**Protein content of mock-infected human monocyte-derived mature dendritic cells at 8 hours (1 to 431 of 3885)**

Monocytes from human blood were differentiated into dendritic cells with GM-CSF and IL-4, then matured with IL-1β, IL-6, TNF-α and prostaglandin E2. These mature cells were mock-infected as the uninfected control for a herpes simplex virus experiment and harvested 8 hours later.

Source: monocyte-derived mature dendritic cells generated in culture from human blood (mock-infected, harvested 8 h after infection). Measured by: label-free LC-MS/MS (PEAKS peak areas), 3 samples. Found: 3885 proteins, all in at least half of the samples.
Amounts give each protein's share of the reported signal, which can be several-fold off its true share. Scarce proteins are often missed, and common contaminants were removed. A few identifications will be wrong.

Thioredoxin (TXN): 42000 ppm; Elongation factor 1-alpha 1 (EEF1A1): 16000 ppm; Trifunctional enzyme subunit alpha, mitochondrial (HADHA): 16000 ppm; Protein-glutamine gamma-glutamyltransferase 2 (TGM2): 14000 ppm; Profilin-1 (PFN1): 12000 ppm; Glyceraldehyde-3-phosphate dehydrogenase (GAPDH): 12000 ppm; Protein S100-A8 (S100A8): 12000 ppm; Alpha-enolase (ENO1): 12000 ppm; Protein S100-A9 (S100A9): 12000 ppm.
Plastin-2 (LCP1): 11000 ppm; Fatty acid-binding protein 5 (FABP5): 11000 ppm; Cofilin-1 (CFL1): 9800 ppm; Fascin (FSCN1): 9600 ppm; Cystatin-B (CSTB): 8000 ppm; Galectin-1 (LGALS1): 7700 ppm; Pyruvate kinase PKM (PKM): 7500 ppm; Peptidyl-prolyl cis-trans isomerase A (PPIA): 6700 ppm; 6-phosphogluconate dehydrogenase, decarboxylating (PGD): 6100 ppm.
SH3 domain-binding glutamic acid-rich-like protein 3 (SH3BGRL3): 5900 ppm; Fatty acid-binding protein, adipocyte (FABP4): 5900 ppm; Tubulin beta chain (TUBB): 5800 ppm; Ubiquitin-ribosomal protein eS31 fusion protein (RPS27A): 5600 ppm; Fructose-bisphosphate aldolase A (ALDOA): 5600 ppm; Beta-2-microglobulin (B2M): 5500 ppm; Heat shock cognate 71 kDa protein (HSPA8): 5300 ppm; 14-3-3 protein zeta/delta (YWHAZ): 4900 ppm; Polyunsaturated fatty acid lipoxygenase ALOX15 (ALOX15): 4700 ppm.
Glutathione S-transferase P (GSTP1): 4700 ppm; Adenylyl cyclase-associated protein 1 (CAP1): 4600 ppm; Triosephosphate isomerase (TPI1): 4400 ppm; Calreticulin (CALR): 4300 ppm; Fructose-1,6-bisphosphatase 1 (FBP1): 4200 ppm; Coactosin-like protein (COTL1): 4100 ppm; Phosphoglycerate kinase 1 (PGK1): 3900 ppm; Transketolase (TKT): 3900 ppm; Heat shock protein HSP 90-beta (HSP90AB1): 3800 ppm.
Annexin A2 (ANXA2): 3700 ppm; Annexin A5 (ANXA5): 3500 ppm; Transgelin-2 (TAGLN2): 3400 ppm; Glucose-6-phosphate 1-dehydrogenase (G6PD): 3400 ppm; Neuroblast differentiation-associated protein AHNAK (AHNAK): 3300 ppm; Myosin-9 (MYH9): 3200 ppm; ATP synthase F(1) complex subunit beta, mitochondrial (ATP5F1B): 3100 ppm; Heat shock protein HSP 90-alpha (HSP90AA1): 3100 ppm; Fructose-1,6-bisphosphatase isozyme 2 (FBP2): 3100 ppm.
14-3-3 protein theta (YWHAQ): 3000 ppm; Calmodulin (CALM2): 3000 ppm; Phosphoglycerate mutase 1 (PGAM1): 3000 ppm; Citrate synthase (CS): 3000 ppm; Endoplasmic reticulum chaperone BiP (HSPA5): 2900 ppm; Peroxiredoxin-1 (PRDX1): 2900 ppm; Galectin-3 (LGALS3): 2800 ppm; Heterogeneous nuclear ribonucleoproteins A2/B1 (HNRNPA2B1): 2800 ppm; Prosaposin (PSAP): 2700 ppm.
Myosin light polypeptide 6 (MYL6): 2700 ppm; Galactosylgalactosylxylosylprotein 3-beta-glucuronosyltransferase (B3GAT3): 2700 ppm; Actin-related protein 3 (ACTR3): 2700 ppm; WD repeat-containing protein 1 (WDR1): 2700 ppm; Histone H2B type 1-L (H2BC13): 2600 ppm; Heat shock 70 kDa protein 1B (HSPA1B): 2600 ppm; Transaldolase (TALDO1): 2600 ppm; Tryptophan--tRNA ligase, cytoplasmic (WARS1): 2600 ppm; Protein S100-A11 (S100A11): 2500 ppm.
Protein disulfide-isomerase A3 (PDIA3): 2500 ppm; ATP synthase F(1) complex subunit alpha, mitochondrial (ATP5F1A): 2500 ppm; Myristoylated alanine-rich C-kinase substrate (MARCKS): 2500 ppm; Lymphocyte-specific protein 1 (LSP1): 2400 ppm; Peptidyl-prolyl cis-trans isomerase FKBP1A (FKBP1A): 2400 ppm; Acyl-CoA-binding protein (DBI): 2400 ppm; Rho GDP-dissociation inhibitor 2 (ARHGDIB): 2300 ppm; Protein S100-A10 (S100A10): 2300 ppm; Protein S100-A4 (S100A4): 2300 ppm.
Annexin A1 (ANXA1): 2300 ppm; Endoplasmin (HSP90B1): 2300 ppm; Epididymis luminal protein 189 (DKFZp686J1372): 2300 ppm; HLA class II histocompatibility antigen, DR alpha chain (HLA-DRA): 2200 ppm; Macrophage-capping protein (CAPG): 2200 ppm; Lysosomal-trafficking regulator (LYST): 2100 ppm; Heterogeneous nuclear ribonucleoprotein A1 (HNRNPA1): 2100 ppm; Protein disulfide-isomerase (P4HB): 2100 ppm; Tropomyosin alpha-4 chain (TPM4): 2100 ppm.
Moesin (MSN): 2100 ppm; L-lactate dehydrogenase A chain (LDHA): 2100 ppm; Poly(rC)-binding protein 1 (PCBP1): 2000 ppm; Chloride intracellular channel protein 1 (CLIC1): 2000 ppm; Dihydropyrimidinase-related protein 2 (DPYSL2): 2000 ppm; Guanine nucleotide-binding protein G(i) subunit alpha-2 (GNAI2): 2000 ppm; Elongation factor 2 (EEF2): 2000 ppm; Zyxin (ZYX): 2000 ppm; Cysteine-rich protein 1 (CRIP1): 2000 ppm.
Annexin A6 (ANXA6): 1900 ppm; Rab GDP dissociation inhibitor beta (GDI2): 1800 ppm; Actin-related protein 2 (ACTR2): 1800 ppm; Thymidine phosphorylase (TYMP): 1800 ppm; Myosin regulatory light chain 12A (MYL12A): 1800 ppm; Large ribosomal subunit protein P2 (RPLP2): 1700 ppm; Actin-related protein 2/3 complex subunit 4 (ARPC4): 1700 ppm; Glucose-6-phosphate isomerase (GPI): 1700 ppm; 14-3-3 protein epsilon (YWHAE): 1700 ppm.
Superoxide dismutase (SOD2): 1700 ppm; Protein disulfide-isomerase A6 (PDIA6): 1600 ppm; Calnexin (CANX): 1500 ppm; 60 kDa heat shock protein, mitochondrial (HSPD1): 1500 ppm; CD44 antigen (CD44): 1500 ppm; Ribonuclease inhibitor (RNH1): 1500 ppm; TNF receptor-associated factor 1 (TRAF1): 1500 ppm; Actin-related protein 2/3 complex subunit 1B (ARPC1B): 1500 ppm; Proteasome activator complex subunit 2 (PSME2): 1500 ppm.
Isocitrate dehydrogenase [NADP] cytoplasmic (IDH1): 1400 ppm; LIM and SH3 domain protein 1 (LASP1): 1400 ppm; F-actin-capping protein subunit alpha-1 (CAPZA1): 1400 ppm; Coronin-1A (CORO1A): 1400 ppm; Actin-related protein 2/3 complex subunit 5 (ARPC5): 1400 ppm; Vimentin (VIM): 1400 ppm; Heterogeneous nuclear ribonucleoprotein A3 (HNRNPA3): 1400 ppm; Heterogeneous nuclear ribonucleoproteins C1/C2 (HNRNPC): 1400 ppm; GTP-binding nuclear protein Ran (RAN): 1400 ppm.
40S ribosomal protein SA (RPSA): 1400 ppm; Heterogeneous nuclear ribonucleoprotein U (HNRNPU): 1400 ppm; Proteasome activator complex subunit 1 (PSME1): 1400 ppm; Peptidyl-prolyl cis-trans isomerase B (PPIB): 1400 ppm; Phosphate carrier protein mitochondrial (SLC25A3): 1300 ppm; 14-3-3 protein gamma (YWHAG): 1300 ppm; Fructose-bisphosphate aldolase C (ALDOC): 1300 ppm; Glutathione S-transferase omega-1 (GSTO1): 1300 ppm; Eukaryotic translation initiation factor 5A-1 (EIF5A): 1300 ppm.
Flavin reductase (NADPH) (BLVRB): 1200 ppm; Transitional endoplasmic reticulum ATPase (VCP): 1200 ppm; Brain acid soluble protein 1 (BASP1): 1200 ppm; Creatine kinase B-type (CKB): 1200 ppm; Actin-related protein 2/3 complex subunit 2 (ARPC2): 1200 ppm; V-type proton ATPase catalytic subunit A (ATP6V1A): 1200 ppm; Clathrin heavy chain (CLTC): 1200 ppm; Histone H4 (H4C1): 1200 ppm; Cullin-4B (CUL4B): 1200 ppm.
Catalase (CAT): 1200 ppm; Putative ATP-dependent RNA helicase DHX57 (DHX57): 1100 ppm; Thioredoxin-dependent peroxide reductase, mitochondrial (PRDX3): 1100 ppm; Malate dehydrogenase, mitochondrial (MDH2): 1100 ppm; Aldehyde dehydrogenase, mitochondrial (ALDH2): 1100 ppm; Peroxiredoxin-6 (PRDX6): 1100 ppm; Fermitin family homolog 3 (FERMT3): 1100 ppm; Indoleamine 2,3-dioxygenase 1 (IDO1): 1100 ppm; Pleckstrin (PLEK): 1100 ppm.
Rho GDP-dissociation inhibitor 1 (ARHGDIA): 1100 ppm; Coagulation factor XIII A chain (F13A1): 1100 ppm; Parkinson disease protein 7 (PARK7): 1100 ppm; Cell division control protein 42 homolog (CDC42): 1100 ppm; Ubiquitin-like modifier-activating enzyme 1 (UBA1): 1100 ppm; Leukocyte elastase inhibitor (SERPINB1): 1100 ppm; Heterogeneous nuclear ribonucleoprotein D0 (HNRNPD): 1100 ppm; Annexin A11 (ANXA11): 1000 ppm; Phosphatidylethanolamine-binding protein 1 (PEBP1): 1000 ppm.
High mobility group protein B1 (HMGB1): 1000 ppm; Ras-related protein Rab-7a (RAB7A): 1000 ppm; Capping protein (Actin filament) muscle Z-line beta isoform CRA_d (CAPZB): 1000 ppm; Talin-1 (TLN1): 1000 ppm; Macrophage mannose receptor 1 (MRC1): 1000 ppm; Deoxynucleoside triphosphate triphosphohydrolase SAMHD1 (SAMHD1): 1000 ppm; Osteoclast-stimulating factor 1 (OSTF1): 980 ppm; Protein SET (SET): 970 ppm; N-alpha-acetyltransferase 15, NatA auxiliary subunit (NAA15): 960 ppm.
Stress-70 protein, mitochondrial (HSPA9): 960 ppm; Elongation factor 1-beta (EEF1B2): 950 ppm; Prostaglandin E synthase 3 (PTGES3): 940 ppm; Activated RNA polymerase II transcriptional coactivator p15 (SUB1): 940 ppm; Proteasome subunit alpha type-5 (PSMA5): 940 ppm; Ras-related protein Rab-11B (RAB11B): 920 ppm; Small ribosomal subunit protein uS3 (RPS3): 910 ppm; HLA class II histocompatibility antigen, DP alpha 1 chain (HLA-DPA1): 910 ppm; Synaptic vesicle membrane protein VAT-1 homolog (VAT1): 910 ppm.
Rho-associated protein kinase 1 (ROCK1): 900 ppm; L-lactate dehydrogenase B chain (LDHB): 900 ppm; AP-3 complex subunit beta-1 (AP3B1): 900 ppm; Elongation factor 1-gamma (EEF1G): 900 ppm; Cytosol aminopeptidase (LAP3): 890 ppm; ADP/ATP translocase 2 (SLC25A5): 890 ppm; Ras-related C3 botulinum toxin substrate 2 (RAC2): 880 ppm; Tubulin beta-4B chain (TUBB4B): 880 ppm; Sulfide:quinone oxidoreductase, mitochondrial (SQOR): 870 ppm.
Endoplasmic reticulum resident protein 29 (ERP29): 870 ppm; Astrocytic phosphoprotein PEA-15 (PEA15): 870 ppm; Aminopeptidase N (ANPEP): 860 ppm; Acidic leucine-rich nuclear phosphoprotein 32 family member A (ANP32A): 860 ppm; 14-3-3 protein beta/alpha (YWHAB): 850 ppm; CYFIP-related Rac1 interactor B (CYRIB): 850 ppm; Glucosidase 2 subunit beta (PRKCSH): 840 ppm; Protein disulfide-isomerase A4 (PDIA4): 830 ppm; Heterogeneous nuclear ribonucleoprotein A/B (HNRNPAB): 830 ppm.
Heat shock protein beta-1 (HSPB1): 830 ppm; Golgi-associated plant pathogenesis-related protein 1 (GLIPR2): 830 ppm; Heterogeneous nuclear ribonucleoprotein K (HNRNPK): 820 ppm; Lymphocyte antigen 75 (LY75): 820 ppm; Actin-related protein 2/3 complex subunit 3 (ARPC3): 810 ppm; PRA1 family protein 3 (ARL6IP5): 800 ppm; Cathepsin S (CTSS): 800 ppm; Leukotriene A-4 hydrolase (LTA4H): 800 ppm; Catechol O-methyltransferase (COMT): 790 ppm.
Eukaryotic initiation factor 4A-I (EIF4A1): 780 ppm; Pyridoxal kinase (PDXK): 770 ppm; Rho-related GTP-binding protein RhoG (RHOG): 770 ppm; Guanine nucleotide-binding protein G(I)/G(S)/G(T) subunit beta-1 (GNB1): 770 ppm; Glutamate dehydrogenase 1, mitochondrial (GLUD1): 760 ppm; Stress-induced-phosphoprotein 1 (STIP1): 760 ppm; Very long-chain specific acyl-CoA dehydrogenase, mitochondrial (ACADVL): 760 ppm; Fatty acid synthase (FASN): 750 ppm; Large ribosomal subunit protein uL3 (RPL3): 750 ppm.
Ras-related C3 botulinum toxin substrate 1 (RAC1): 750 ppm; Acid ceramidase (ASAH1): 740 ppm; Guanine nucleotide-binding protein G(I)/G(S)/G(T) subunit beta-2 (GNB2): 740 ppm; Tubulin beta-6 chain (TUBB6): 740 ppm; Staphylococcal nuclease domain-containing protein 1 (SND1): 730 ppm; Programmed cell death 1 ligand 1 (CD274): 730 ppm; Small ribosomal subunit protein eS8 (RPS8): 720 ppm; Coronin-1C (CORO1C): 720 ppm; Dolichyl-diphosphooligosaccharide--protein glycosyltransferase subunit 2 (RPN2): 720 ppm.
Transferrin receptor protein 1 (TFRC): 710 ppm; Perilipin-3 (PLIN3): 710 ppm; Lysosome-associated membrane glycoprotein 3 (LAMP3): 700 ppm; Glutathione reductase, mitochondrial (GSR): 700 ppm; V-type proton ATPase subunit B, brain isoform (ATP6V1B2): 700 ppm; Large ribosomal subunit protein uL1 (RPL10A): 700 ppm; Neutral alpha-glucosidase AB (GANAB): 690 ppm; Major vault protein (MVP): 690 ppm; Nucleophosmin (NPM1): 690 ppm.
Peroxiredoxin-5, mitochondrial (PRDX5): 690 ppm; Serine/threonine-protein phosphatase PP1-alpha catalytic subunit (PPP1CA): 680 ppm; V-type proton ATPase subunit E 1 (ATP6V1E1): 680 ppm; Hematopoietic lineage cell-specific protein (HCLS1): 670 ppm; Dolichyl-diphosphooligosaccharide--protein glycosyltransferase subunit 1 (RPN1): 660 ppm; Cytochrome c oxidase subunit 5B, mitochondrial (COX5B): 660 ppm; Protein Niban 1 (NIBAN1): 660 ppm; Drebrin-like protein (DBNL): 660 ppm; Gamma-interferon-inducible lysosomal thiol reductase (IFI30): 660 ppm.
Biliverdin reductase A (BLVRA): 650 ppm; Intercellular adhesion molecule 1 (ICAM1): 650 ppm; Dihydrolipoyl dehydrogenase, mitochondrial (DLD): 650 ppm; Heterogeneous nuclear ribonucleoprotein M (HNRNPM): 650 ppm; Trifunctional enzyme subunit beta, mitochondrial (HADHB): 650 ppm; Reticulocalbin-1 (RCN1): 650 ppm; UTP--glucose-1-phosphate uridylyltransferase (UGP2): 640 ppm; ATP-citrate synthase (ACLY): 640 ppm; Twinfilin-2 (TWF2): 640 ppm.
Acetyl-CoA acetyltransferase, cytosolic (ACAT2): 640 ppm; Jupiter microtubule associated homolog 1 (JPT1): 640 ppm; Normal mucosa of esophagus-specific gene 1 protein (NMES1): 640 ppm; Sequestosome-1 (SQSTM1): 640 ppm; Calponin (CNN2): 630 ppm; Vinculin (VCL): 630 ppm; Proteasome subunit beta type-1 (PSMB1): 630 ppm; Thioredoxin reductase 1 cytoplasmic (TXNRD1): 630 ppm; Macrophage migration inhibitory factor (MIF): 630 ppm.
Ena/VASP-like protein (EVL): 630 ppm; Proteasome subunit alpha type-6 (PSMA6): 630 ppm; Hsc70-interacting protein (ST13): 630 ppm; Carbonic anhydrase 2 (CA2): 620 ppm; L-amino-acid oxidase (IL4I1): 620 ppm; ATP synthase peripheral stalk subunit OSCP, mitochondrial (ATP5PO): 620 ppm; Hsp90 co-chaperone Cdc37 (CDC37): 620 ppm; Actin nucleation-promoting factor WAS (WAS): 620 ppm; ADP-ribosylation factor-like protein 8B (ARL8B): 620 ppm.
Farnesyl pyrophosphate synthase (FDPS): 610 ppm; 60S ribosomal protein L18 (RPL18): 610 ppm; Lysosome-associated membrane glycoprotein 1 (LAMP1): 610 ppm; Protein phosphatase 1 regulatory subunit 7 (PPP1R7): 610 ppm; Protein CREG1 (CREG1): 600 ppm; Aconitate hydratase, mitochondrial (ACO2): 600 ppm; NADH-cytochrome b5 reductase 3 (CYB5R3): 600 ppm; B-cell receptor-associated protein 31 (BCAP31): 600 ppm; Large ribosomal subunit protein uL23 (RPL23A): 600 ppm.
HLA class I histocompatibility antigen, A alpha chain (HLA-A): 600 ppm; Double-strand-break repair protein rad21 homolog (RAD21): 600 ppm; T-complex protein 1 subunit beta (CCT2): 600 ppm; Calpain small subunit 1 (CAPNS1): 600 ppm; Nascent polypeptide-associated complex subunit alpha, muscle-specific form (NACA): 600 ppm; Nucleolin (NCL): 590 ppm; Leucine-rich PPR motif-containing protein, mitochondrial (LRPPRC): 590 ppm; Adapter SH3BGRL (SH3BGRL): 590 ppm; Calpain-1 catalytic subunit (CAPN1): 590 ppm.
Myotrophin (MTPN): 590 ppm; Delta(3,5)-Delta(2,4)-dienoyl-CoA isomerase, mitochondrial (ECH1): 590 ppm; Interleukin enhancer-binding factor 3 (ILF3): 590 ppm; Serine/threonine-protein phosphatase 2A 65 kDa regulatory subunit A alpha isoform (PPP2R1A): 590 ppm; 14-3-3 protein eta (YWHAH): 590 ppm; Small ribosomal subunit protein eS28 (RPS28): 590 ppm; T-complex protein 1 subunit zeta (CCT6A): 590 ppm; Importin subunit beta-1 (KPNB1): 580 ppm; Small ribosomal subunit protein eS7 (RPS7): 580 ppm.
Cation-dependent mannose-6-phosphate receptor (M6PR): 570 ppm; Cathepsin B (CTSB): 570 ppm; Palladin (PALLD): 570 ppm; Tripeptidyl-peptidase 1 (TPP1): 570 ppm; Nicotinamide phosphoribosyltransferase (NAMPT): 560 ppm; Aminopeptidase B (RNPEP): 560 ppm; Large ribosomal subunit protein uL11 (RPL12): 560 ppm; Glutathione peroxidase (GPX1): 560 ppm; Small ribosomal subunit protein uS5 (RPS2): 560 ppm.
Glutathione S-transferase kappa 1 (GSTK1): 560 ppm; 60S ribosomal protein L17 (RPL17): 560 ppm; Proteasome subunit alpha type (PSMA2): 560 ppm; Utrophin (UTRN): 560 ppm; ATP-dependent 6-phosphofructokinase, platelet type (PFKP): 560 ppm; MARCKS-related protein (MARCKSL1): 550 ppm; Vasodilator-stimulated phosphoprotein (VASP): 550 ppm; Core histone macro-H2A.1 (MACROH2A1): 550 ppm; Monoglyceride lipase (MGLL): 550 ppm.
Retinal dehydrogenase 2 (ALDH1A2): 550 ppm; T-complex protein 1 subunit theta (CCT8): 550 ppm; Tubulin alpha-1C chain (TUBA1C): 550 ppm; X-ray repair cross-complementing protein 6 (XRCC6): 550 ppm; Annexin A7 (ANXA7): 540 ppm; Myeloid cell nuclear differentiation antigen (MNDA): 540 ppm; NPC intracellular cholesterol transporter 2 (NPC2): 540 ppm; Lamin-B1 (LMNB1): 540 ppm; Isocitrate dehydrogenase [NADP], mitochondrial (IDH2): 530 ppm.
Small ubiquitin-related modifier 3 (SUMO3): 530 ppm; ATP-dependent 6-phosphofructokinase, liver type (PFKL): 530 ppm; Large ribosomal subunit protein uL30 (RPL7): 530 ppm; Large ribosomal subunit protein eL8 (RPL7A): 530 ppm; Eukaryotic translation initiation factor 4H (EIF4H): 530 ppm; Small ribosomal subunit protein eS1 (RPS3A): 530 ppm; Splicing factor, proline- and glutamine-rich (SFPQ): 530 ppm; Nuclear factor NF-kappa-B p105 subunit (NFKB1): 520 ppm; Ubiquitin-conjugating enzyme E2 D2 (UBE2D2): 520 ppm.
Alpha-actinin-4 (ACTN4): 520 ppm; Cytosolic non-specific dipeptidase (CNDP2): 520 ppm; Septin-7 (SEPTIN7): 520 ppm; Ras-related protein Rab-8B (RAB8B): 520 ppm; Small ribosomal subunit protein eS25 (RPS25): 510 ppm; Large ribosomal subunit protein uL18 (RPL5): 510 ppm; Hydroxymethylglutaryl-CoA synthase, cytoplasmic (HMGCS1): 510 ppm; Large ribosomal subunit protein eL13 (RPL13): 510 ppm; Copper transport protein ATOX1 (ATOX1): 510 ppm.
Ras-related protein Rab-5C (RAB5C): 510 ppm; F-box only protein 50 (NCCRP1): 510 ppm; Large ribosomal subunit protein eL22 (RPL22): 510 ppm; Mesencephalic astrocyte-derived neurotrophic factor (MANF): 510 ppm; Serine beta-lactamase-like protein LACTB, mitochondrial (LACTB): 510 ppm; Ras GTPase-activating-like protein IQGAP1 (IQGAP1): 500 ppm; F-actin-capping protein subunit alpha-2 (CAPZA2): 500 ppm; Purine nucleoside phosphorylase (PNP): 500 ppm; Coronin-1B (CORO1B): 500 ppm.
Cytochrome c oxidase subunit 4 isoform 1, mitochondrial (COX4I1): 500 ppm; Chloride intracellular channel protein 4 (CLIC4): 500 ppm; X-ray repair cross-complementing protein 5 (XRCC5): 500 ppm; Elongation factor Tu, mitochondrial (TUFM): 490 ppm; Aldo-keto reductase family 1 member A1 (AKR1A1): 490 ppm; Tyrosine-protein phosphatase non-receptor type 1 (PTPN1): 490 ppm; C-C motif chemokine 22 (CCL22): 490 ppm; Serpin B9 (SERPINB9): 490 ppm; Coatomer subunit epsilon (COPE): 490 ppm.
Proteasome subunit alpha type-4 (PSMA4): 480 ppm; 3-ketoacyl-CoA thiolase, mitochondrial (ACAA2): 480 ppm; N-acetylneuraminate-9-phosphate synthase (NANS): 480 ppm; Interleukin-1 receptor antagonist protein (IL1RN): 480 ppm; ATP synthase peripheral stalk subunit d, mitochondrial (ATP5PD): 480 ppm; Proteasome subunit alpha type-1 (PSMA1): 480 ppm; Liver carboxylesterase 1 (CES1): 480 ppm; Large ribosomal subunit protein uL5 (RPL11): 480 ppm; Polyadenylate-binding protein (PABPC1): 480 ppm.
Nuclear transport factor 2 (NUTF2): 470 ppm; HLA class II histocompatibility antigen, DQ beta 1 chain (HLA-DQB1): 470 ppm; Translationally-controlled tumor protein (TPT1): 470 ppm; Ubiquitin-conjugating enzyme E2 L3 (UBE2L3): 470 ppm; Vacuolar protein sorting-associated protein 35 (VPS35): 470 ppm; Tyrosine-protein phosphatase non-receptor type 6 (PTPN6): 460 ppm; SAM domain-containing protein SAMSN-1 (SAMSN1): 460 ppm; Cytochrome b-c1 complex subunit 2, mitochondrial (UQCRC2): 460 ppm; Cdc42-interacting protein 4 (TRIP10): 460 ppm.
Acidic leucine-rich nuclear phosphoprotein 32 family member B (ANP32B): 460 ppm; 10 kDa heat shock protein, mitochondrial (HSPE1): 460 ppm; Transforming protein RhoA (RHOA): 460 ppm; Raftlin (RFTN1): 460 ppm; EH domain-containing protein 4 (EHD4): 460 ppm; Proteasome subunit alpha type-7 (PSMA7): 460 ppm; Heat shock 70 kDa protein 4 (HSPA4): 460 ppm; Cytochrome b-c1 complex subunit 1, mitochondrial (UQCRC1): 460 ppm; Calcyclin-binding protein (CACYBP): 450 ppm.
Adaptin ear-binding coat-associated protein 2 (NECAP2): 450 ppm; Large ribosomal subunit protein uL4 (RPL4): 450 ppm; Superoxide dismutase [Cu-Zn] (SOD1): 450 ppm; Formin-binding protein 1 (FNBP1): 450 ppm; HLA class II histocompatibility antigen, DP beta 1 chain (HLA-DPB1): 450 ppm; NADH dehydrogenase [ubiquinone] iron-sulfur protein 2, mitochondrial (NDUFS2): 450 ppm; Fumarate hydratase, mitochondrial (FH): 450 ppm; Nucleoside diphosphate kinase (NME1-NME2): 450 ppm; Small ribosomal subunit protein eS4, X isoform (RPS4X): 440 ppm.
Hexokinase-3 (HK3): 440 ppm; ADP-dependent glucokinase (ADPGK): 440 ppm; Cytochrome c oxidase subunit 6B1 (COX6B1): 440 ppm; Dolichyl-diphosphooligosaccharide--protein glycosyltransferase 48 kDa subunit (DDOST): 440 ppm; 60S ribosomal protein L14 (RPL14): 440 ppm; Complement component 1 Q subcomponent-binding protein, mitochondrial (C1QBP): 440 ppm; Transmembrane emp24 domain-containing protein 10 (TMED10): 440 ppm; Basigin (BSG): 440 ppm; Rab GDP dissociation inhibitor alpha (GDI1): 440 ppm.
Serine/arginine-rich-splicing factor 3 (SRSF3): 440 ppm; ATP synthase peripheral stalk subunit b, mitochondrial (ATP5PB): 440 ppm; Small ribosomal subunit protein eS12 (RPS12): 430 ppm; Chloride intracellular channel protein 2 (CLIC2): 430 ppm; Small ribosomal subunit protein uS10 (RPS20): 430 ppm; Leucine-rich repeat-containing protein 59 (LRRC59): 430 ppm; Adenine phosphoribosyltransferase (APRT): 430 ppm; Kynureninase (KYNU): 430 ppm; N-acetyl-D-glucosamine kinase (NAGK): 430 ppm.
Coatomer subunit alpha (COPA): 430 ppm; Septin-2 (SEPTIN2): 430 ppm; T-cell surface glycoprotein CD1b (CD1B): 420 ppm; Heterogeneous nuclear ribonucleoprotein F (HNRNPF): 420 ppm; T-complex protein 1 subunit alpha (TCP1): 420 ppm; Cathepsin Z (CTSZ): 420 ppm; 6-phosphogluconolactonase (PGLS): 420 ppm; Heterogeneous nuclear ribonucleoprotein H (HNRNPH1): 420 ppm; Interleukin enhancer-binding factor 2 (ILF2): 420 ppm.
Adenosylhomocysteinase (AHCY): 420 ppm; Ubiquitin thioesterase OTUB1 (OTUB1): 420 ppm; Inorganic pyrophosphatase (PPA1): 420 ppm; Antigen peptide transporter 1 (TAP1): 420 ppm; Small ribosomal subunit protein uS17 (RPS11): 410 ppm; Endoplasmic reticulum aminopeptidase 1 (ERAP1): 410 ppm; Unconventional myosin-Ig (MYO1G): 410 ppm; Galactose mutarotase (GALM): 410 ppm; Leucine-rich repeat flightless-interacting protein 1 (LRRFIP1): 410 ppm.
Serine/threonine-protein kinase PAK 2 (PAK2): 410 ppm; Glutaminase kidney isoform, mitochondrial (GLS): 410 ppm; Hepatoma-derived growth factor (HDGF): 410 ppm; S-adenosylmethionine synthase isoform type-2 (MAT2A): 400 ppm; Plectin (PLEC): 400 ppm; Atlastin-3 (ATL3): 400 ppm; Heterogeneous nuclear ribonucleoprotein A0 (HNRNPA0): 400 ppm; Receptor expression-enhancing protein 5 (REEP5): 400 ppm.

Glycolytic enzymes, cytoskeletal regulators such as profilin, cofilin and plastin-2, and the calprotectin pair S100A8/S100A9 rank near the top. Several proteins typical of GM-CSF/IL-4 monocyte-derived cells are prominent, including transglutaminase 2, the IL-4-inducible lipoxygenase ALOX15 and FABP4. The maturation marker fascin is also among the most abundant.